Title: Drosophila melanogaster cGMP-dependent protein kinase, isozyme 2 forms cD4/T1/T3A/T3B (for)

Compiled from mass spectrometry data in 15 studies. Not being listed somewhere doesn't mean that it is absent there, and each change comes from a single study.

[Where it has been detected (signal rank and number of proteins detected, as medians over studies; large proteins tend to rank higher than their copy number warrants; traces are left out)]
• preblastoderm embryo extract: #840 of 2500 (1 study)
• head: #1200 of 4600 (4 studies, 520 to 1700)
• prepupa: #1500 of 6900 (1 study)
• female reproductive tract: #990 of 1700 (1 study)
• larva: #1800 of 5100 (2 studies, 1600 to 1900)
• male accessory gland: #980 of 1500 (1 study)
• whole body: #1400 of 3100 (3 studies, 520 to 2100)
• flight muscle: #1400 of 2200 (1 study)
• S2R+ cells: #2300 of 4200 (1 study)
• testis: #2900 of 5700 (1 study)

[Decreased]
• fat body of third instar Drosophila melanogaster larvae | POLγ exonuclease-deficient mtDNA mutator vs tamas wild-type control | 1.7-fold (n=4)
• dissected guts of adult female Drosophila melanogaster | P. entomophila infection (16 h) vs uninfected | 1.8-fold (n=5)
• whole Drosophila melanogaster flies | germ-free vs conventionally reared | 2.2-fold (n=3)

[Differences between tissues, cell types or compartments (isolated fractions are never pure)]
• Drosophila melanogaster | jump muscle vs flight muscle | 1.6-fold higher (n=2)